**Oryza sativa Os07g0655400 – Os07g0655400 protein**

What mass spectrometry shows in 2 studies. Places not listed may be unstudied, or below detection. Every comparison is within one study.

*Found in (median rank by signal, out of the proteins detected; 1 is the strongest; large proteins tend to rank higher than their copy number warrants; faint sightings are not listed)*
seed [rank 3000 of 6000 (1 study)]
leaf [rank 3800 of 7500 (1 study)]

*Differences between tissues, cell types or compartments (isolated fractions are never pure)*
seed vs leaf, in Oryza sativa: 4.2x higher (n=3)